## Pgpep1, Pyroglutamyl-peptidase 1, Rattus norvegicus

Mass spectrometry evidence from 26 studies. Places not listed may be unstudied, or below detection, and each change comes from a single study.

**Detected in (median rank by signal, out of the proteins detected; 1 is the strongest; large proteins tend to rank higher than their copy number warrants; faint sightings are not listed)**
kidney [no. 960 of 4000 (6 studies, 680 to 1600)]
NR8383 cells [no. 1600 of 6000 (1 study)]
kidney tubules [no. 1800 of 5900 (1 study)]
urine [no. 1100 of 1900 (1 study)]
cardiac fibroblasts [no. 1500 of 2800 (1 study)]
liver [no. 1800 of 3400 (7 studies, 1300 to 2500)]
PC12 cells [no. 2000 of 3900 (1 study)]
cardiomyocytes [no. 1800 of 3000 (1 study)]
bone marrow mesenchymal stromal cells [no. 2800 of 7300 (1 study)]
INS-1 cells [no. 2400 of 5000 (1 study)]
cultured neuronal cells [no. 3000 of 6300 (1 study)]
lung [no. 3500 of 7600 (2 studies, 3100 to 3900)]
INS-1E cells [no. 4300 of 10000 (1 study)]
trigeminal ganglion [no. 3200 of 4800 (1 study)]
cortical neurons [no. 3200 of 4700 (1 study)]
heart [no. 3600 of 5500 (2 studies, 3200 to 4000)]
glomerulus [no. 4200 of 6200 (1 study)]
spinal cord [no. 4900 of 7100 (1 study)]

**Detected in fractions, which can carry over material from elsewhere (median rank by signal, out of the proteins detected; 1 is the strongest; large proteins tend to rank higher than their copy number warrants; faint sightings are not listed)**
juxtamedullary renal cortex, depleted of abundant proteins [no. 420 of 1500 (1 study)]
outer renal cortex, depleted of abundant proteins [no. 430 of 1500 (1 study)]
INS-1E cells, cytoplasm [no. 1900 of 6800 (1 study)]

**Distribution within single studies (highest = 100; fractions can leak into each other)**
kidney 100, liver 27, lung 10
kidney 100, lung 19, testis 4
fractions of INS-1E cells: cytoplasm 100, whole 29

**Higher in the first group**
Tbx18 transduction vs GFP transduction — neonatal rat ventricular myocytes in culture — 1.3x (n=5)
3D spheroid culture vs 2D monolayer culture — primary cells from DMBA-induced mammary tumours of female Wistar rats, expanded in culture — 1.7x (n=5)

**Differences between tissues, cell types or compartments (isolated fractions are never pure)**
cytoplasm vs total lysate — Rattus norvegicus INS-1E cells — 2.8x higher (n=3)
membrane fraction vs total lysate — Rattus norvegicus INS-1E cells — quantified only in total (n=3)
kidney vs lung — Rattus norvegicus — 11x higher (n=8, technical repeats)
tubules vs glomeruli, after ex vivo perifusion — Rattus norvegicus — 7.9x higher (n=3)
liver vs brain — Rattus norvegicus — 3.3x higher (n=8, technical repeats)
lung vs kidney — Rattus norvegicus — 5.6x lower (n=4)
testis vs kidney — Rattus norvegicus — 22x lower (n=4)